**RFNR1 (Ferredoxin--NADP reductase, root isozyme 1, chloroplastic) in Arabidopsis thaliana [Q9M0V6]**

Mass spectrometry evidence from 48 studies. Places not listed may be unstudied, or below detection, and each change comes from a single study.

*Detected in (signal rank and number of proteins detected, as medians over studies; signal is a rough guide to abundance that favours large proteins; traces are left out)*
  seedling — #600 of 3800 (19 studies, middle half 420 to 950)
  cell suspension culture — #690 of 4800 (1 study)
  root — #960 of 5700 (6 studies, 260 to 4700)
  whole plant — #1200 of 4600 (4 studies, 280 to 2400)
  seed — #1200 of 4600 (2 studies, 980 to 1500)
  cultured cells — #1100 of 3500 (3 studies, 590 to 1700)
  leaf — #1100 of 3200 (5 studies, 570 to 2300)
  rosette — #1500 of 4000 (2 studies, 770 to 2100)
  leaf epidermis (Arabidopsis thaliana with Fusarium graminearum) — #1500 of 3600 (1 study)
  shoot — #1900 of 6000 (3 studies, 250 to 2400)
  leaf epidermis — #1800 of 3700 (1 study)
  seedling (Arabidopsis thaliana with Actinacidiphila bryophytorum) — #1500 of 2400 (1 study)
  seedling (Arabidopsis thaliana with Actinacidiphila cocklensis) — #1600 of 2400 (1 study)

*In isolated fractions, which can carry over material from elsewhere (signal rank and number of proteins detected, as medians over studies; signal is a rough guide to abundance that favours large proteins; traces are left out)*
  cotyledon, soluble fraction — #200 of 1800 (1 study)
  hypocotyl, cytosol — #290 of 2900 (1 study)
  cell suspension culture, soluble fraction — #920 of 6000 (1 study)
  leaf apoplast, apoplastic fluid (Arabidopsis thaliana with Albugo laibachii) — #560 of 2000 (1 study)

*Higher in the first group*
  pNHP1 line vs wild type — leaves of 28-day-old Arabidopsis thaliana plants — 1.8-fold (n=3)
  pNHP2 line vs wild type — leaves of 28-day-old Arabidopsis thaliana plants — 2.2-fold (n=3)
  lhy cca1 mutant vs wild type, both at 15 min twilight — rosettes of Arabidopsis thaliana Col-0 plants grown in 12 h light/12 h dark — 1.6-fold (n=4)
  imbibed (48 h) vs after-ripened seeds, monosomal fraction — seeds of Arabidopsis thaliana accession Col-0 — 4-fold (n=3)
  imbibed (48 h) vs after-ripened seeds, monosomal fraction — seeds of Arabidopsis thaliana accession Cvi-0 — 3.2-fold (n=3)
  gun1-101 clpc1 double mutant (20 days) vs wild type (11 days) — seedlings of Arabidopsis thaliana Col-0 — 2.5-fold (n=3)
  proUBQ10::sfGFP-MfnG (OMY-producing) vs wild type — shoots of 14-day-old Arabidopsis thaliana seedlings grown on MS Gelzan plates — 2.3-fold (n=3)

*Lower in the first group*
  phosphite vs phosphate-starved — Arabidopsis thaliana suspension cell cultures — 1.5-fold (n=4)
  48 h vs 26 h after imbibition — seeds of Arabidopsis thaliana Col-0 — 1.5-fold (n=3)